TGGT1_212820 (ubiquitin family protein) in Toxoplasma gondii

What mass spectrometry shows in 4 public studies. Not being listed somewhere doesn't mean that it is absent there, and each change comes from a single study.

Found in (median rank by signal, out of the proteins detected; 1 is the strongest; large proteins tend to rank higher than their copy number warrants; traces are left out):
• tachyzoites: no. 820 of 4400 (3 studies, 810 to 920)
• cultured cells: no. 970 of 2600 (1 study)

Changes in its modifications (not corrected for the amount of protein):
• S790 phosphorylation (TGGT1_212820): RON13 knock-down complemented with wild-type RON13 vs complemented with catalytically dead RON13 — extracellular RH ΔKu80 Toxoplasma gondii tachyzoites harvested from human foreskin fibroblast cultures — 3.7-fold higher (n=4)
• S790 phosphorylation (TGGT1_212820): wild-type RON13 complementation vs RON13 knock-down — extracellular RH ΔKu80 Toxoplasma gondii tachyzoites harvested from human foreskin fibroblast cultures — 3.8-fold higher (n=4)